Title: Effect of maternal Western-style diet on liver lipids of weanling male mice

Male mouse pups were compared at weaning, three to four weeks old, according to whether their mothers ate a Western-style diet high in fat and sugar or standard chow during pregnancy and lactation. Maternal overnutrition of this kind programs offspring toward fatty liver disease. Livers were analysed by untargeted reversed-phase liquid chromatography–mass spectrometry lipidomics.

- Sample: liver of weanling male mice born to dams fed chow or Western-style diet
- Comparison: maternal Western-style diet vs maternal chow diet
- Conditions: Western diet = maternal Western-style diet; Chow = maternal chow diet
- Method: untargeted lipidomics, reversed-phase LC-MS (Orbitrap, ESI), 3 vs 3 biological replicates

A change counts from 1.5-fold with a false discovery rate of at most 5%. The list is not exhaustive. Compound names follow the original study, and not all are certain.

Of 68 compounds tested, 10 were higher and 11 lower in “Western diet” than in “Chow”.

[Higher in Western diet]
- FA 14:1	11x, 3/3 agree
- Sulfoglycolithocholic acid	8.4x, 3/3 agree
- LPC 20:4	7.9x, 3/3 agree
- FA 16:1	6.8x, 3/3 agree
- Glycerophosphoethanolamine	6.2x, 3/3 agree
- LPE 18:1	3.6x, 3/3 agree
- LPC 15:0	3.1x, 3/3 agree
- Phosphoethanolamine	2.6x, 3/3 agree
- FA 18:1	2.5x, 3/3 agree
- LPE 16:0	2.2x, 3/3 agree

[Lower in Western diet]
- CAR 8:1	12x, 3/3 agree
- CAR 5:0	9.9x, 3/3 agree
- FA 18:3	8.4x, 3/3 agree
- Linoleic acid	4.3x, 3/3 agree
- Deoxycholic acid	3.3x, 3/3 agree
- CAR 3:0	3.3x, 3/3 agree
- CAR 5:0;OH	3.2x, 3/3 agree
- CAR 6:0	3x, 3/3 agree
- Acetylcholine	2.5x, 3/3 agree
- 13-HODE	2.2x, 3/3 agree
- CAR 5:1	2.2x, 3/3 agree

Monounsaturated fatty acids rise in pups of Western-diet dams (FA 14:1 11.3-fold, FA 16:1 6.8-fold, FA 18:1 2.5-fold), consistent with increased fatty acid desaturation and lipogenesis, and several lysophospholipids also increase. Polyunsaturated linoleic acid and FA 18:3 fall, along with short-chain acylcarnitines, which are intermediates of fatty acid and branched-chain amino acid oxidation. Pups whose dams also received PQQ show the same pattern.